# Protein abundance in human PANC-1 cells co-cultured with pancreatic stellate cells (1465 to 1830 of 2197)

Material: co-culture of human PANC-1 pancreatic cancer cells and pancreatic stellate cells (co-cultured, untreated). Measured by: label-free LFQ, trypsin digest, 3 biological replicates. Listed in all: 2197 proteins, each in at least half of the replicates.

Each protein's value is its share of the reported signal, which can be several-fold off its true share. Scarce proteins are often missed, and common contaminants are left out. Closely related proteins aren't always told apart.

rank	gene	description	share (ppm)
1465	UBE2C	Ubiquitin-conjugating enzyme E2 C	83
1466	FLYWCH2	FLYWCH family member 2	83
1467	IGF2BP1	Insulin-like growth factor 2 mRNA-binding protein 1	83
1468	WDR44	WD repeat-containing protein 44	83
1469	C11orf54	Ester hydrolase C11orf54	83
1470	MSRB3	Methionine-R-sulfoxide reductase B3	83
1471	XRCC4	DNA repair protein XRCC4	83
1472	TNPO1	Transportin-1	83
1473	SPATS2L	SPATS2-like protein	83
1474	KNSTRN	Small kinetochore-associated protein	82
1475	PAIP1	Polyadenylate-binding protein-interacting protein 1	82
1476	MCCC1	Methylcrotonoyl-CoA carboxylase subunit alpha, mitochondrial	82
1477	FAU	Ubiquitin-like FUBI-ribosomal protein eS30 fusion protein	82
1478	ARFGAP3	ADP-ribosylation factor GTPase-activating protein 3	82
1479	PPP3CA	Protein phosphatase 3 catalytic subunit alpha	82
1480	TP53	Cellular tumor antigen p53	82
1481	TKFC	Triokinase/FMN cyclase	82
1482	DNM1L	Dynamin-1-like protein	82
1483	POGLUT3	Protein O-glucosyltransferase 3	82
1484	PELO	Protein pelota homolog	81
1485	SEPTIN6	Septin-6	81
1486	DDX23	Probable ATP-dependent RNA helicase DDX23	81
1487	XPNPEP1	Xaa-Pro aminopeptidase 1	81
1488	SKIC8	Superkiller complex protein 8	81
1489	YARS2	Tyrosine--tRNA ligase, mitochondrial	81
1490	DNMT1	DNA (cytosine-5)-methyltransferase 1	81
1491	GNPDA1	Glucosamine-6-phosphate deaminase 1	81
1492	GNL1	Guanine nucleotide-binding protein-like 1	81
1493	RANBP3	Ran-binding protein 3	81
1494	XRN2	5'-3' exoribonuclease 2	81
1495	RGS10	Regulator of G-protein signaling 10	81
1496	HMGCL	Hydroxymethylglutaryl-CoA lyase, mitochondrial	81
1497	DRG2	Developmentally-regulated GTP-binding protein 2	81
1498	OTUD6B	Deubiquitinase OTUD6B	81
1499	RNGTT	mRNA-capping enzyme	80
1500	PICALM	Phosphatidylinositol-binding clathrin assembly protein	80
1501	TP53BP1	TP53-binding protein 1	80
1502	MGMT	Methylated-DNA--protein-cysteine methyltransferase	80
1503	OPTN	Optineurin	80
1504	CMC4	Cx9C motif-containing protein 4	80
1505	HP1BP3	Heterochromatin protein 1-binding protein 3	80
1506	CUL2	Cullin-2	80
1507	NENF	Neudesin	80
1508	FHL3	Four and a half LIM domains protein 3	80
1509	NIBAN2	Protein Niban 2	79
1510	EPS15	Epidermal growth factor receptor substrate 15	79
1511	DDX19A/DDX19B	ATP-dependent RNA helicase DDX19A	79
1512	MRPL27	Large ribosomal subunit protein bL27m	79
1513	SMU1	WD40 repeat-containing protein SMU1	79
1514	EXOSC8	Exosome complex component RRP43	79
1515	SDF2L1	Stromal cell-derived factor 2-like protein 1	79
1516	UBA6	Ubiquitin-like modifier-activating enzyme 6	79
1517	AAK1	AP2-associated protein kinase 1	79
1518	MYPN	Myopalladin	79
1519	TACC3	Transforming acidic coiled-coil-containing protein 3	79
1520	CIAO2B	Cytosolic iron-sulfur assembly component 2B	79
1521	MRPL47	Large ribosomal subunit protein uL29m	79
1522	MTHFD1L	Monofunctional C1-tetrahydrofolate synthase, mitochondrial	78
1523	POLE3	DNA polymerase epsilon subunit 3	78
1524	AGFG1	Arf-GAP domain and FG repeat-containing protein 1	78
1525	IKBKG	NF-kappa-B essential modulator	78
1526	CEP43	Centrosomal protein 43	78
1527	UPF1	Regulator of nonsense transcripts 1	78
1528	RNASEH2A	Ribonuclease H2 subunit A	78
1529	YY1	Transcriptional repressor protein YY1	77
1530	WASHC2C/WASHC2A	WASH complex subunit 2C	77
1531	GNAS/GNAL	Guanine nucleotide-binding protein G(s) subunit alpha isoforms XLas	77
1532	SNX9	Sorting nexin-9	77
1533	PRPS2	Ribose-phosphate pyrophosphokinase 2	77
1534	COLGALT1	Procollagen galactosyltransferase 1	77
1535	TSG101	Tumor susceptibility gene 101 protein	77
1536	DRG1	Developmentally-regulated GTP-binding protein 1	77
1537	SNX1	Sorting nexin-1	76
1538	LAMB1	Laminin subunit beta-1	76
1539	PSME3	Proteasome activator complex subunit 3	76
1540	GPS1	COP9 signalosome complex subunit 1	76
1541	MRPS28	Small ribosomal subunit protein bS1m	76
1542	RPL36AL	Ribosomal protein eL42-like	76
1543	MAGOH/MAGOHB	Protein mago nashi homolog	76
1544	TIMM44	Mitochondrial import inner membrane translocase subunit TIM44	76
1545	TBL1XR1	F-box-like/WD repeat-containing protein TBL1XR1	76
1546	DCTN6	Dynactin subunit 6	76
1547	IDH3G	Isocitrate dehydrogenase [NAD] subunit gamma, mitochondrial	76
1548	ADSL	Adenylosuccinate lyase	76
1549	UBLCP1	Ubiquitin-like domain-containing CTD phosphatase 1	76
1550	MAP2K2	Dual specificity mitogen-activated protein kinase kinase 2	76
1551	MCRIP1	Mapk-regulated corepressor-interacting protein 1	75
1552	LAMP1	Lysosome-associated membrane glycoprotein 1	75
1553	CSK	Tyrosine-protein kinase CSK	75
1554	C12orf57	Protein C10	75
1555	NAPA	Alpha-soluble NSF attachment protein	75
1556	USP7	Ubiquitin carboxyl-terminal hydrolase 7	75
1557	TMA16	Translation machinery-associated protein 16	75
1558	NR2C2AP	Nuclear receptor 2C2-associated protein	75
1559	CLPX	ATP-dependent clpX-like chaperone, mitochondrial	75
1560	COPS5	COP9 signalosome complex subunit 5	75
1561	RIPK1	Receptor-interacting serine/threonine-protein kinase 1	74
1562	UGGT1	UDP-glucose:glycoprotein glucosyltransferase 1	74
1563	PPP2R5D	Serine/threonine-protein phosphatase 2A 56 kDa regulatory subunit delta isoform	74
1564	FKBP5	Peptidyl-prolyl cis-trans isomerase FKBP5	74
1565	SMYD5	Protein-lysine N-trimethyltransferase SMYD5	74
1566	MAGED2	Melanoma-associated antigen D2	74
1567	CCNH	Cyclin-H	74
1568	PUS1	Pseudouridylate synthase 1 homolog	74
1569	MRPS7	Small ribosomal subunit protein uS7m	74
1570	NLN	Neurolysin, mitochondrial	73
1571	PMPCA	Mitochondrial-processing peptidase subunit alpha	73
1572	BSG	Basigin	73
1573	MRPL43	Large ribosomal subunit protein mL43	73
1574	REEP5	Receptor expression-enhancing protein 5	73
1575	DPP9	Dipeptidyl peptidase 9	73
1576	KIF2C	Kinesin-like protein KIF2C	73
1577	EPS8L2	Epidermal growth factor receptor kinase substrate 8-like protein 2	73
1578	GGPS1	Geranylgeranyl pyrophosphate synthase	73
1579	DPF2	Zinc finger protein ubi-d4	73
1580	PGM2	Phosphopentomutase	73
1581	ZNF185	Zinc finger protein 185	73
1582	ATG16L1	Autophagy-related protein 16-1	72
1583	SRPK1	SRSF protein kinase 1	72
1584	HNRNPLL	Heterogeneous nuclear ribonucleoprotein L-like	72
1585	CTBP1	C-terminal-binding protein 1	72
1586	RAE1	mRNA export factor RAE1	72
1587	UFM1	Ubiquitin-fold modifier 1	72
1588	CHURC1	Protein Churchill	72
1589	CTSL	Procathepsin L	72
1590	KPNA3	Importin subunit alpha-4	72
1591	RAB14	Ras-related protein Rab-14	72
1592	TRIM21	E3 ubiquitin-protein ligase TRIM21	72
1593	PCLAF	PCNA-associated factor	72
1594	UMPS	Uridine 5'-monophosphate synthase	72
1595	ACAD9	Complex I assembly factor ACAD9, mitochondrial	72
1596	PROCR	Endothelial protein C receptor	72
1597	MEMO1	Protein MEMO1	71
1598	PWP1	Periodic tryptophan protein 1 homolog	71
1599	PRPF6	Pre-mRNA-processing factor 6	71
1600	TXN2	Thioredoxin, mitochondrial	71
1601	DCPS	m7GpppX diphosphatase	71
1602	RABIF	Guanine nucleotide exchange factor MSS4	71
1603	BCL10	B-cell lymphoma/leukemia 10	71
1604	DRAP1	Dr1-associated corepressor	71
1605	CTBP2	C-terminal-binding protein 2	71
1606	ACOT1/ACOT2	Acyl-coenzyme A thioesterase 1	71
1607	COMMD6	COMM domain-containing protein 6	71
1608	TP53I3	Quinone oxidoreductase PIG3	70
1609	SRSF3	Serine/arginine-rich splicing factor 3	70
1610	CWC27	Spliceosome-associated protein CWC27 homolog	70
1611	IST1	IST1 homolog	70
1612	MRPL46	Large ribosomal subunit protein mL46	70
1613	CWC15	Spliceosome-associated protein CWC15 homolog	70
1614	PCYT2	Ethanolamine-phosphate cytidylyltransferase	70
1615	RAB13	Ras-related protein Rab-13	70
1616	EDC4	Enhancer of mRNA-decapping protein 4	70
1617	SDHA	Succinate dehydrogenase [ubiquinone] flavoprotein subunit, mitochondrial	70
1618	TBCD	Tubulin-specific chaperone D	69
1619	CRTAP	Cartilage-associated protein	69
1620	PLOD1	Procollagen-lysine,2-oxoglutarate 5-dioxygenase 1	69
1621	BOLA3	BolA-like protein 3	69
1622	L3HYPDH	Trans-3-hydroxy-L-proline dehydratase	69
1623	CBL	E3 ubiquitin-protein ligase CBL	69
1624	HEXIM1	Protein HEXIM1	69
1625	ACO1	Cytoplasmic aconitate hydratase	69
1626	DPYSL3	Dihydropyrimidinase-related protein 3	69
1627	GEMIN5	Gem-associated protein 5	69
1628	AAMP	Angio-associated migratory cell protein	69
1629	THUMPD1	THUMP domain-containing protein 1	69
1630	Q6ZSR9	Uncharacterized protein FLJ45252	69
1631	PFKM	ATP-dependent 6-phosphofructokinase, muscle type	69
1632	CDK2	Cyclin-dependent kinase 2	69
1633	THOC2	THO complex subunit 2	68
1634	CUL3	Cullin-3	68
1635	BABAM1	BRISC and BRCA1-A complex member 1	68
1636	GNPNAT1	Glucosamine 6-phosphate N-acetyltransferase	68
1637	MRPS12	Small ribosomal subunit protein uS12m	68
1638	FGF2	Fibroblast growth factor 2	68
1639	NQO2	Ribosyldihydronicotinamide dehydrogenase [quinone]	68
1640	CYFIP1	Cytoplasmic FMR1-interacting protein 1	68
1641	PRRC1	Protein PRRC1	68
1642	MRPL24	Large ribosomal subunit protein uL24m	68
1643	GIGYF2	GRB10-interacting GYF protein 2	68
1644	TRMT10C	tRNA methyltransferase 10 homolog C	67
1645	CWF19L1	CWF19-like protein 1	67
1646	HSDL2	Hydroxysteroid dehydrogenase-like protein 2	67
1647	SUPT6H	Transcription elongation factor SPT6	67
1648	SNRPA	U1 small nuclear ribonucleoprotein A	67
1649	MRPL11	Large ribosomal subunit protein uL11m	67
1650	OGFR	Opioid growth factor receptor	67
1651	TSR1	Pre-rRNA-processing protein TSR1 homolog	67
1652	COPS8	COP9 signalosome complex subunit 8	67
1653	NECAP2	Adaptin ear-binding coat-associated protein 2	67
1654	COPE	Coatomer subunit epsilon	67
1655	IRF2BP2	Interferon regulatory factor 2-binding protein 2	67
1656	MRPL53	Large ribosomal subunit protein mL53	66
1657	MAPRE2	Microtubule-associated protein RP/EB family member 2	66
1658	THOP1	Thimet oligopeptidase	66
1659	HDDC2	5'-deoxynucleotidase HDDC2	66
1660	DCTN5	Dynactin subunit 5	66
1661	ERC1	ELKS/Rab6-interacting/CAST family member 1	66
1662	VPS28	Vacuolar protein sorting-associated protein 28 homolog	66
1663	UBA3	NEDD8-activating enzyme E1 catalytic subunit	66
1664	WBP11	WW domain-binding protein 11	65
1665	SCAF11	Protein SCAF11	65
1666	UTRN	Utrophin	65
1667	FADD	FAS-associated death domain protein	65
1668	TOM1L1	TOM1-like protein 1	65
1669	ME2	NAD-dependent malic enzyme, mitochondrial	65
1670	RAB5C/RAB5A	Ras-related protein Rab-5C	65
1671	PDS5B	Sister chromatid cohesion protein PDS5 homolog B	65
1672	NRBP1	Nuclear receptor-binding protein	64
1673	MRPL17	Large ribosomal subunit protein bL17m	64
1674	PRKACB	cAMP-dependent protein kinase catalytic subunit beta	64
1675	GCLC	Glutamate--cysteine ligase catalytic subunit	64
1676	ISG15	Ubiquitin-like protein ISG15	64
1677	BCAS2	Pre-mRNA-splicing factor SPF27	64
1678	MCMBP	Mini-chromosome maintenance complex-binding protein	64
1679	CMBL	Carboxymethylenebutenolidase homolog	64
1680	UBR4	E3 ubiquitin-protein ligase UBR4	64
1681	PIP4K2A	Phosphatidylinositol 5-phosphate 4-kinase type-2 alpha	64
1682	TNS1	Tensin-1	64
1683	SP1/SP6/SP9/…	Transcription factor Sp1	64
1684	DR1	Protein Dr1	64
1685	BAG6	Large proline-rich protein BAG6	64
1686	XRCC1	DNA repair protein XRCC1	64
1687	NFKBIB	NF-kappa-B inhibitor beta	64
1688	CRLF3	Cytokine receptor-like factor 3	63
1689	POLR2I	DNA-directed RNA polymerase II subunit RPB9	63
1690	NCK1	SH2/SH3 adapter protein NCK1	63
1691	ABRAXAS2	BRISC complex subunit Abraxas 2	63
1692	USP39	Ubiquitin carboxyl-terminal hydrolase 39	63
1693	SMARCC1	SWI/SNF complex subunit SMARCC1	63
1694	AHCYL1/AHCYL2	S-adenosylhomocysteine hydrolase-like protein 1	63
1695	SYAP1	Synapse-associated protein 1	63
1696	PPM1B	Protein phosphatase 1B	63
1697	CTSA	Lysosomal protective protein	63
1698	UPP1	Uridine phosphorylase 1	63
1699	CANX	Calnexin	63
1700	RPL13A/RPL13AP3	Large ribosomal subunit protein uL13	63
1701	MAP7D1	MAP7 domain-containing protein 1	63
1702	TCEAL1	Transcription elongation factor A protein-like 1	63
1703	LAMTOR5	Ragulator complex protein LAMTOR5	63
1704	DIAPH2	Protein diaphanous homolog 2	63
1705	RPP30	Ribonuclease P protein subunit p30	63
1706	SDF4	45 kDa calcium-binding protein	63
1707	RPAP3	RNA polymerase II-associated protein 3	62
1708	ADPRS	ADP-ribosylhydrolase ARH3	62
1709	UROD	Uroporphyrinogen decarboxylase	62
1710	ESYT1	Extended synaptotagmin-1	62
1711	RABEPK	Rab9 effector protein with kelch motifs	62
1712	RTF2	Replication termination factor 2	62
1713	ARMC6	Armadillo repeat-containing protein 6	62
1714	VPS4A	Vacuolar protein sorting-associated protein 4A	62
1715	GPX4	Phospholipid hydroperoxide glutathione peroxidase GPX4	62
1716	CAVIN3	Caveolae-associated protein 3	62
1717	PMVK	Phosphomevalonate kinase	62
1718	WDHD1	WD repeat and HMG-box DNA-binding protein 1	62
1719	PUS7	Pseudouridylate synthase 7 homolog	62
1720	IPO4	Importin-4	61
1721	POMP	Proteasome maturation protein	61
1722	GSTK1	Glutathione S-transferase kappa 1	61
1723	WASL	Actin nucleation-promoting factor WASL	61
1724	PDS5A	Sister chromatid cohesion protein PDS5 homolog A	61
1725	PRPSAP2	Phosphoribosyl pyrophosphate synthase-associated protein 2	61
1726	TRAF2	TNF receptor-associated factor 2	61
1727	SAR1A/SAR1B	Small COPII coat GTPase SAR1A	60
1728	LONP1	Lon protease homolog, mitochondrial	60
1729	POLR1D	DNA-directed RNA polymerases I and III subunit RPAC2	60
1730	AK4	Adenylate kinase 4, mitochondrial	60
1731	CNOT3	CCR4-NOT transcription complex subunit 3	60
1732	EFL1	Elongation factor-like GTPase 1	60
1733	TYMP	Thymidine phosphorylase	60
1734	MKI67	Proliferation marker protein Ki-67	60
1735	PDE12	2',5'-phosphodiesterase 12	60
1736	GLA	Alpha-galactosidase A	60
1737	ITGA3	Integrin alpha-3	60
1738	MPP1	55 kDa erythrocyte membrane protein	60
1739	POLR2L	DNA-directed RNA polymerases I, II, and III subunit RPABC5	60
1740	FAHD1	Oxaloacetate tautomerase FAHD1, mitochondrial	59
1741	MRFAP1	MORF4 family-associated protein 1	59
1742	GRIPAP1	GRIP1-associated protein 1	59
1743	CALCOCO2	Calcium-binding and coiled-coil domain-containing protein 2	59
1744	RBM10	RNA-binding protein 10	59
1745	PYCR2	Pyrroline-5-carboxylate reductase 2	59
1746	AASDHPPT	L-aminoadipate-semialdehyde dehydrogenase-phosphopantetheinyl transferase	59
1747	TRUB1	Pseudouridylate synthase TRUB1	59
1748	HMBS	Porphobilinogen deaminase	59
1749	CLUH	Clustered mitochondria protein homolog	59
1750	YTHDF2	YTH domain-containing family protein 2	58
1751	RNMT	mRNA cap guanine-N(7) methyltransferase	58
1752	HS1BP3	HCLS1-binding protein 3	58
1753	NDRG3	Protein NDRG3	58
1754	KIF11	Kinesin-like protein KIF11	58
1755	LUC7L	Putative RNA-binding protein Luc7-like 1	58
1756	PTP4A2	Protein tyrosine phosphatase type IVA 2	58
1757	RUFY1	RUN and FYVE domain-containing protein 1	58
1758	LSM8	U6 snRNA-associated Sm-like protein LSm8	58
1759	ERAP1	Endoplasmic reticulum aminopeptidase 1	58
1760	PTPA	Serine/threonine-protein phosphatase 2A activator	58
1761	LANCL2	LanC-like protein 2	57
1762	NUDCD3	NudC domain-containing protein 3	57
1763	NUCB1	Nucleobindin-1	57
1764	RIC8A	Chaperone Ric-8A	57
1765	NRDC	Nardilysin	57
1766	LRRC59	Leucine-rich repeat-containing protein 59	57
1767	PRKAA1	5'-AMP-activated protein kinase catalytic subunit alpha-1	57
1768	NOP58	Nucleolar protein 58	57
1769	ZMAT2	Zinc finger matrin-type protein 2	57
1770	MAP2K3	Dual specificity mitogen-activated protein kinase kinase 3	57
1771	PARN	Poly(A)-specific ribonuclease PARN	57
1772	MPST	3-mercaptopyruvate sulfurtransferase	57
1773	TCEAL4/TCEAL2	Transcription elongation factor A protein-like 4	57
1774	SRP68	Signal recognition particle subunit SRP68	57
1775	TJP2	Tight junction protein 2	56
1776	FN1	Fibronectin	56
1777	MOB1A/MOB1B	MOB kinase activator 1A	56
1778	ASDURF	ASNSD1 upstream open reading frame protein	56
1779	CLPP	ATP-dependent Clp protease proteolytic subunit, mitochondrial	56
1780	SRSF2	Serine/arginine-rich splicing factor 2	56
1781	NTPCR	Cancer-related nucleoside-triphosphatase	56
1782	C9orf78	Splicing factor C9orf78	56
1783	COA6	Cytochrome c oxidase assembly factor 6 homolog	56
1784	ALDH7A1	Alpha-aminoadipic semialdehyde dehydrogenase	56
1785	RBM22	Pre-mRNA-splicing factor RBM22	56
1786	MAP1S	Microtubule-associated protein 1S	56
1787	SUCLA2	Succinate--CoA ligase [ADP-forming] subunit beta, mitochondrial	55
1788	UBA52/UBB/UBC	Ubiquitin-ribosomal protein eL40 fusion protein	55
1789	NUBP1	Cytosolic Fe-S cluster assembly factor NUBP1	55
1790	PDCL3	Phosducin-like protein 3	55
1791	EIF1AD	Probable RNA-binding protein EIF1AD	55
1792	RPL18A	Large ribosomal subunit protein eL20	55
1793	NOSIP	Nitric oxide synthase-interacting protein	55
1794	DLGAP5	Disks large-associated protein 5	55
1795	MSH6	DNA mismatch repair protein Msh6	55
1796	POLR2K	DNA-directed RNA polymerases I, II, and III subunit RPABC4	55
1797	EIF2B1	Translation initiation factor eIF2B subunit alpha	55
1798	ATG5	Autophagy protein 5	54
1799	RTCA	RNA 3'-terminal phosphate cyclase	54
1800	CHD4	Chromodomain-helicase-DNA-binding protein 4	54
1801	MSH2	DNA mismatch repair protein Msh2	54
1802	REPS1	RalBP1-associated Eps domain-containing protein 1	54
1803	ICAM1	Intercellular adhesion molecule 1	54
1804	HMGA2	High mobility group protein HMGI-C	54
1805	STK38	Serine/threonine-protein kinase 38	54
1806	ISOC2	Isochorismatase domain-containing protein 2	54
1807	ASPSCR1	Tether containing UBX domain for GLUT4	54
1808	FOXK1	Forkhead box protein K1	54
1809	SPECC1L	Cytospin-A	53
1810	NUP214	Nuclear pore complex protein Nup214	53
1811	RNF181	E3 ubiquitin-protein ligase RNF181	53
1812	THOC7	THO complex subunit 7	53
1813	BIN1	Myc box-dependent-interacting protein 1	53
1814	PLEKHG2	Pleckstrin homology domain-containing family G member 2	53
1815	PABIR2	PABIR family member 2	53
1816	RRP12	RRP12-like protein	53
1817	ADAR	Double-stranded RNA-specific adenosine deaminase	53
1818	KIF2A	Kinesin-like protein KIF2A	53
1819	EGFR	Epidermal growth factor receptor	53
1820	MVD	Diphosphomevalonate decarboxylase	53
1821	CBS	Cystathionine beta-synthase	53
1822	ARFGAP2	ADP-ribosylation factor GTPase-activating protein 2	53
1823	PRPF3	U4/U6 small nuclear ribonucleoprotein Prp3	53
1824	IAH1	Isoamyl acetate-hydrolyzing esterase 1 homolog	52
1825	MACROD1	ADP-ribose glycohydrolase MACROD1	52
1826	GPHN	Gephyrin	52
1827	MRPL57	Large ribosomal subunit protein mL63	52
1828	MRPL58	Large ribosomal subunit protein mL62	52
1829	GGH	Gamma-glutamyl hydrolase	52
1830	ARFGAP1	ADP-ribosylation factor GTPase-activating protein 1	52